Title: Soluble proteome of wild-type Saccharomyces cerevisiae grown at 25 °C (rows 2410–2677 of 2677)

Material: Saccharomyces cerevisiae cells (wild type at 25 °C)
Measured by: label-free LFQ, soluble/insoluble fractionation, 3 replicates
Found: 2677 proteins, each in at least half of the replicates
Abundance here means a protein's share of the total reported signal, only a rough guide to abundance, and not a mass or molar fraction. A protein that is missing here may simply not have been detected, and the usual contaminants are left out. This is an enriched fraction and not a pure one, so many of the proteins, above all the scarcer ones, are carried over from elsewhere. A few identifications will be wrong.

gene	description	abundance (ppm)
MAM3	Protein MAM3	3.8
VPS53	Vacuolar protein sorting-associated protein 53	3.8
VTC2	Vacuolar transporter chaperone complex subunit 2	3.8
SPO14	Phospholipase D1	3.8
CRG1	Probable S-adenosylmethionine-dependent methyltransferase CRG1	3.7
POL32	DNA polymerase delta subunit 3	3.7
YPK3	Serine/threonine-protein kinase YPK3	3.7
SNU71	U1 small nuclear ribonucleoprotein component SNU71	3.7
IOC4	ISWI one complex protein 4	3.7
BOL1	BolA-like protein 1	3.7
GYP5	GTPase-activating protein GYP5	3.7
SED5	Integral membrane protein SED5	3.7
SEY1	Protein SEY1	3.6
ASK1	DASH complex subunit ASK1	3.6
YLR419W	Putative ATP-dependent RNA helicase YLR419W	3.6
GYL1	Probable GTPase-activating protein GYL1	3.6
CCL1	Cyclin CCL1	3.6
CIR2	Probable electron transfer flavoprotein-ubiquinone oxidoreductase, mitochondrial	3.6
SPC25	Kinetochore protein SPC25	3.6
PEA2	Protein PEA2	3.6
SNU23	23 kDa U4/U6.U5 small nuclear ribonucleoprotein component	3.6
UGA2	Succinate-semialdehyde dehydrogenase [NADP(+)]	3.6
RGR1	Mediator of RNA polymerase II transcription subunit 14	3.6
STE5	Protein STE5	3.5
LDO45	Lipid droplet organization protein LDO45	3.5
COX15	Heme A synthase COX15	3.5
URK1	Uridine kinase	3.5
LAA1	AP-1 accessory protein LAA1	3.5
GSP2	GTP-binding nuclear protein GSP2/CNR2	3.5
RAM1	Protein farnesyltransferase subunit beta	3.5
HLR1	Protein HLR1	3.4
MRPL36	Large ribosomal subunit protein bL31m	3.4
CWC25	Pre-mRNA-splicing factor CWC25	3.4
NUP188	Nucleoporin NUP188	3.4
PHM8	Phosphate metabolism protein 8	3.4
OXR1	Oxidation resistance protein 1	3.4
YPL150W	Putative serine/threonine-protein kinase YPL150W	3.4
UBP15	Ubiquitin carboxyl-terminal hydrolase 15	3.4
SEC10	Exocyst complex component SEC10	3.4
YLR177W	Uncharacterized protein YLR177W	3.4
MRPL28	Large ribosomal subunit protein mL40	3.4
MET4	Transcriptional activator of sulfur metabolism MET4	3.4
PHO2	Regulatory protein PHO2	3.3
PPH3	Serine/threonine-protein phosphatase 4 catalytic subunit	3.3
NNF1	Kinetochore-associated protein NNF1	3.3
SIC1	Protein SIC1	3.3
YOR111W	dTTP/UTP pyrophosphatase	3.3
CWC21	Pre-mRNA-splicing factor CWC21	3.3
IFM1	Translation initiation factor IF-2, mitochondrial	3.3
MRPL9	Large ribosomal subunit protein uL3m	3.3
ICP55	Intermediate cleaving peptidase 55	3.3
SLS1	Sigma-like sequence protein 1, mitochondrial	3.3
SFT2	Protein transport protein SFT2	3.3
RGI1	Respiratory growth induced protein 1	3.3
VPS54	Vacuolar protein sorting-associated protein 54	3.3
COQ1	Hexaprenyl pyrophosphate synthase, mitochondrial	3.2
TY1B-PL/TY1B-LR2	Transposon Ty1-PL Gag-Pol polyprotein	3.2
SSH1	Sec sixty-one protein homolog	3.2
MDM10	Mitochondrial distribution and morphology protein 10	3.2
TMT1	Trans-aconitate 3-methyltransferase	3.2
SKG6	Protein SKG6	3.2
PAD1	Flavin prenyltransferase PAD1, mitochondrial	3.2
YIM1	Protein YIM1	3.2
BUD7	Bud site selection protein 7	3.2
NPC2	Phosphatidylglycerol/phosphatidylinositol transfer protein	3.2
BEM3	GTPase-activating protein BEM3	3.1
TOR2	Serine/threonine-protein kinase TOR2	3.1
DAM1	DASH complex subunit DAM1	3.1
YRB30	Ran-specific GTPase-activating protein 30	3.1
TDA1	Serine/threonine-protein kinase TDA1	3.1
MRPS12	Small ribosomal subunit protein uS12m	3.1
TAP42	Type 2A phosphatase-associated protein 42	3.1
MSY1	Tyrosine--tRNA ligase, mitochondrial	3.1
RNH202	Ribonuclease H2 subunit B	3.1
OCA5	Oxidant-induced cell-cycle arrest protein 5	3.1
MHO1	MEMO1 family protein MHO1	3.1
MPS3	Spindle pole body assembly component MPS3	3.1
OCA6	Putative tyrosine-protein phosphatase OCA6	3.1
MYO4	Myosin-4	3.1
STU2	Protein STU2	3
GET2	Golgi to ER traffic protein 2	3
BET2	Geranylgeranyl transferase type-2 subunit beta	3
SIP3	Membrane-anchored lipid-binding protein SIP3	3
STT4	Phosphatidylinositol 4-kinase STT4	3
VTC3	Vacuolar transporter chaperone 3 complex subunit 3	3
IDS2	IME2-dependent-signaling protein	3
MAK10	N-alpha-acetyltransferase 35, NatC auxiliary subunit	3
GPB1	Guanine nucleotide-binding protein subunit beta 1	2.9
CDC43	Geranylgeranyl transferase type-1 subunit beta	2.9
RPL21B	Large ribosomal subunit protein eL21B	2.9
GLE1	mRNA export factor GLE1	2.9
VPS33	Vacuolar protein sorting-associated protein 33	2.9
RDH54	DNA repair and recombination protein RDH54	2.9
ORC4	Origin recognition complex subunit 4	2.9
MRS1	Mitochondrial RNA-splicing protein MRS1	2.9
LCB4	Sphingoid long chain base kinase 4	2.9
MSP1	Outer mitochondrial transmembrane helix translocase	2.9
PRP6	Pre-mRNA-splicing factor 6	2.8
IRA2	Inhibitory regulator protein IRA2	2.8
BUD16	Putative pyridoxal kinase BUD16	2.8
TIM50	Mitochondrial import inner membrane translocase subunit TIM50	2.8
JJJ1	J protein JJJ1	2.8
BUL2	Ubiquitin ligase-binding protein BUL2	2.8
YPL247C	WD repeat-containing protein YPL247C	2.8
VTA1	Vacuolar protein sorting-associated protein VTA1	2.8
HSK3	DASH complex subunit HSK3	2.7
FKH2	Fork head protein homolog 2	2.7
NOP19	Nucleolar protein 19	2.7
NGG1	SAGA complex subunit NGG1	2.7
RXT3	Transcriptional regulatory protein RXT3	2.7
SNX4	Sorting nexin-4	2.7
SED1	Cell wall protein SED1	2.7
MTR10	mRNA transport regulator MTR10	2.7
RTT109	Histone acetyltransferase RTT109	2.7
MRPL31	Large ribosomal subunit protein mL60	2.7
CEF1	Pre-mRNA-splicing factor CEF1	2.7
MHP1	MAP-homologous protein 1	2.7
MSH6	DNA mismatch repair protein MSH6	2.7
SPT8	SAGA complex subunit SPT8	2.6
AIM10	Probable proline--tRNA ligase, mitochondrial	2.6
TFC4	Transcription factor tau 131 kDa subunit	2.6
NUP157	Nucleoporin NUP157	2.6
STR2	Cystathionine gamma-synthase	2.6
PRP11	Pre-mRNA-splicing factor PRP11	2.6
THI6	Thiamine biosynthetic bifunctional enzyme	2.6
YJL016W	Uncharacterized protein YJL016W	2.6
FBP26	Fructose-2,6-bisphosphatase	2.6
TCB2	Tricalbin-2	2.6
SBE22	Protein SBE22	2.6
YCH1	CDC25-like phosphatase YCH1	2.6
PIK1	Phosphatidylinositol 4-kinase PIK1	2.6
SHE4	SWI5-dependent HO expression protein 4	2.6
MRPL38	Large ribosomal subunit protein uL14m	2.6
BRE2	COMPASS component BRE2	2.5
GDH2	NAD-specific glutamate dehydrogenase	2.5
IMA2/IMA4/IMA3/…	Oligo-1,6-glucosidase IMA2	2.5
NGR1	Negative growth regulatory protein NGR1	2.5
MET10	Sulfite reductase [NADPH] flavoprotein component	2.5
GSY1	Glycogen [starch] synthase isoform 1	2.5
TAF8	Transcription initiation factor TFIID subunit 8	2.5
HUL5	E3 ubiquitin-protein ligase HUL5	2.5
SYC1	Protein SYC1	2.5
YGL185C	Putative 2-hydroxyacid dehydrogenase YGL185C	2.5
PKC1	Protein kinase C-like 1	2.5
RPL37B	Large ribosomal subunit protein eL37B	2.5
RAD33	DNA repair protein RAD33	2.5
GLO4	Hydroxyacylglutathione hydrolase, mitochondrial	2.5
IES2	Ino eighty subunit 2	2.5
SKI7	Superkiller protein 7	2.4
DUG3	Probable glutamine amidotransferase DUG3	2.4
TAF7	Transcription initiation factor TFIID subunit 7	2.4
SPP41	Protein SPP41	2.4
YSC84	Protein YSC84	2.4
CBK1	Serine/threonine-protein kinase CBK1	2.4
SEC72	Translocation protein SEC72	2.4
YBL086C	Uncharacterized protein YBL086C	2.4
GTR2	GTP-binding protein GTR2	2.4
SRB4	Mediator of RNA polymerase II transcription subunit 17	2.4
STE4	Guanine nucleotide-binding protein subunit beta	2.3
UBP13	Ubiquitin carboxyl-terminal hydrolase 13	2.3
CFD1	Cytosolic Fe-S cluster assembly factor CFD1	2.3
EMP70	Transmembrane 9 superfamily member 1	2.3
EXG2	Glucan 1,3-beta-glucosidase 2	2.3
PRP39	Pre-mRNA-processing factor 39	2.3
VAC14	Vacuole morphology and inheritance protein 14	2.3
BAS1	Myb-like DNA-binding protein BAS1	2.3
BUD31	Pre-mRNA-splicing factor BUD31	2.3
TIM23	Mitochondrial import inner membrane translocase subunit TIM23	2.3
MTW1	Kinetochore-associated protein MTW1	2.3
NAT3	N-terminal acetyltransferase B complex catalytic subunit NAT3	2.3
YTA12	Mitochondrial inner membrane m-AAA protease component YTA12	2.2
YHR202W	Uncharacterized protein YHR202W	2.2
BMT5	25S rRNA (uridine(2634)-N(3))-methyltransferase	2.2
TAD1	tRNA-specific adenosine deaminase 1	2.2
ROY1	Non-SCF-type F-box protein ROY1	2.2
YJL070C	Inactive deaminase YJL070C	2.2
RSE1	Pre-mRNA-splicing factor RSE1	2.2
PSK2	Serine/threonine-protein kinase PSK2	2.2
ELO3	Fatty acid elongase 3	2.2
RAD3	General transcription and DNA repair factor IIH helicase subunit XPD/RAD3	2.2
IPI1	Pre-rRNA-processing protein IPI1	2.2
VAC7	Vacuolar segregation protein 7	2.2
IOC3	ISWI one complex protein 3	2.1
IBA57	Iron-sulfur cluster assembly factor IBA57, mitochondrial	2.1
TAF11	Transcription initiation factor TFIID subunit 11	2.1
CWC27	Peptidyl-prolyl isomerase CWC27	2.1
URA8	CTP synthase 2	2.1
SAN1	Protein SAN1	2.1
YLR345W	Putative 6-phosphofructo-2-kinase/fructose-2,6-bisphosphatase YLR345W	2.1
CDC25	Cell division control protein 25	2.1
RTS3	Protein phosphatase type 2A regulatory subunit RTS3	2.1
EAR1	Protein EAR1	2.1
CWC15	Pre-mRNA-splicing factor CWC15	2
AST2	Protein AST2	2
STV1	V-type proton ATPase subunit a, Golgi isoform	2
RCY1	Recyclin-1	2
SIF2	SIR4-interacting protein SIF2	2
SSK1	Osmolarity two-component system protein SSK1	2
SKO1	CRE-binding bZIP protein SKO1	2
TCD2	tRNA threonylcarbamoyladenosine dehydratase 2	1.9
MCD1	Sister chromatid cohesion protein 1	1.9
ECM31	3-methyl-2-oxobutanoate hydroxymethyltransferase	1.9
GDE1	Glycerophosphocholine phosphodiesterase GDE1	1.9
REX3	RNA exonuclease 3	1.9
YKL023W	Uncharacterized protein YKL023W	1.9
AVT1	Vacuolar amino acid transporter 1	1.8
YLL032C	KH domain-containing protein YLL032C	1.8
ARH1	Probable NADPH:adrenodoxin oxidoreductase, mitochondrial	1.8
RGD1	RHO GTPase-activating protein RGD1	1.8
ADE17	Bifunctional purine biosynthesis protein ADE17	1.8
KRE5	Killer toxin-resistance protein 5	1.8
YPL229W	Uncharacterized protein YPL229W	1.8
ARK1	Actin-regulating kinase 1	1.7
NCS2	Cytoplasmic tRNA 2-thiolation protein 2	1.7
MSL1	U2 small nuclear ribonucleoprotein B''	1.7
OPY2	Protein OPY2	1.7
RNH201	Ribonuclease H2 subunit A	1.7
MDH2	Malate dehydrogenase, cytoplasmic	1.7
ELO2	Fatty acid elongase 2	1.7
ART5	Arrestin-related trafficking adapter 5	1.6
FPK1	Flippase kinase 1	1.6
ALG13	UDP-N-acetylglucosamine transferase subunit ALG13	1.6
MID2	Cell wall integrity sensor MID2	1.6
SYF1	Pre-mRNA-splicing factor SYF1	1.6
SNF2	Transcription regulatory protein SNF2	1.6
PCL8	PHO85 cyclin-8	1.6
TAD3	tRNA-specific adenosine deaminase subunit TAD3	1.6
DUF1	DUB-associated factor 1	1.5
YPT6	GTP-binding protein YPT6	1.5
NAM8	Protein NAM8	1.5
OAF1	Oleate-activated transcription factor 1	1.5
THG1	tRNA(His) guanylyltransferase	1.5
EMC2	ER membrane protein complex subunit 2	1.4
SAP1	Protein SAP1	1.4
UBX7	UBX domain-containing protein 7	1.4
ISW2	ISWI chromatin-remodeling complex ATPase ISW2	1.4
HSH49	Protein HSH49	1.4
TPK2	cAMP-dependent protein kinase type 2	1.4
MOT3	Transcriptional activator/repressor MOT3	1.4
BCH2	Protein BCH2	1.3
SIR3	Regulatory protein SIR3	1.3
MDS3	Negative regulator of sporulation MDS3	1.3
SEC22	Protein transport protein SEC22	1.3
YPS1	Aspartic proteinase 3	1.3
VOA1	V0 assembly protein 1	1.3
SVP26	Protein SVP26	1.3
DNF1	Phospholipid-transporting ATPase DNF1	1.3
DCW1	Mannan endo-1,6-alpha-mannosidase DCW1	1.3
SRL2	Protein SRL2	1.2
CCE1	Cruciform cutting endonuclease 1, mitochondrial	1.2
PHO4	Phosphate system positive regulatory protein PHO4	1.2
COG8	Conserved oligomeric Golgi complex subunit 8	1.2
BLI1	Biogenesis of lysosome-related organelles complex 1 subunit BLI1	1.2
YAK1	Dual specificity protein kinase YAK1	1.2
AZR1	Azole resistance protein 1	1.1
ATP20	ATP synthase subunit g, mitochondrial	1.1
STE11	Serine/threonine-protein kinase STE11	1
CTI6	Histone deacetylase complex subunit CTI6	0.99
TOR1	Serine/threonine-protein kinase TOR1	0.9
HAP1	Heme-responsive zinc finger transcription factor HAP1	0.87
PAH1	Phosphatidic acid phosphohydrolase 1	0.85
SYN8	Syntaxin-8	0.85
TOF1	Topoisomerase 1-associated factor 1	0.84
ATG18	Autophagy-related protein 18	0.83
YIF1	Protein transport protein YIF1	0.74
RPH1	DNA damage-responsive transcriptional repressor RPH1	0.54
HOT1	High-osmolarity-induced transcription protein 1	0.49
MPA43	Protein MPA43	0.4